Sus scrofa GZMA Granzyme A

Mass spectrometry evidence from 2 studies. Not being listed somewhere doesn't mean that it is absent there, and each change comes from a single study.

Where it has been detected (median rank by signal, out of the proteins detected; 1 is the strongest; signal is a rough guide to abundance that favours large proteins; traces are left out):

- jejunum: no. 260 of 3500 (1 study)
- ileum: no. 530 of 3300 (1 study)
- stomach pylorus: no. 600 of 3000 (1 study)
- cecum: no. 710 of 3500 (1 study)
- distal colon: no. 820 of 3200 (1 study)
- proximal colon: no. 1200 of 3500 (1 study)
- peripheral blood mononuclear cells: no. 1300 of 2800 (1 study)
- stomach fundus: no. 1500 of 2400 (1 study)
- duodenum: no. 2100 of 3500 (1 study)

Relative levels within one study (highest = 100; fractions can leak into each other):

- jejunum 100, proximal colon 55, distal colon 52

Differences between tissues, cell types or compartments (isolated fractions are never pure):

- jejunum vs proximal colon, in gastrointestinal mucus of adult pig: 1.8x higher (n=3)